## FOLD1 Bifunctional protein FolD 1, mitochondrial, Arabidopsis thaliana [A2RVV7]

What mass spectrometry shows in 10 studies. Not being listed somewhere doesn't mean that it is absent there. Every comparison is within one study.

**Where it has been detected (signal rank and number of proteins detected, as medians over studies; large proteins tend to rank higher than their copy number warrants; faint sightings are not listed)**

  cultured cells — no. 2700 of 5100 (2 studies, 1600 to 3700)
  seed — no. 3900 of 7800 (1 study)
  seedling — no. 3600 of 6200 (2 studies, 3600 to 3700)
  root — no. 4000 of 7300 (2 studies, 3800 to 4200)
  whole plant — no. 7100 of 10000 (1 study)

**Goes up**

  carbon starvation vs control with carbon, in atg5 knockout [Arabidopsis thaliana plants]: 2.4x (n=4)

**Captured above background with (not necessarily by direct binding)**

  MTF BirA mitochondrial pull-down vs wild-type control pull-down [streptavidin pull-downs of mitochondria from Arabidopsis thaliana root cell cultures]: 2.9x (n=3)
  mRACE pull-down of MTF-labelled mitochondria vs wild-type negative control, root cultures [mRACE affinity purifications from Arabidopsis thaliana root cultures]: 3.3x (n=3)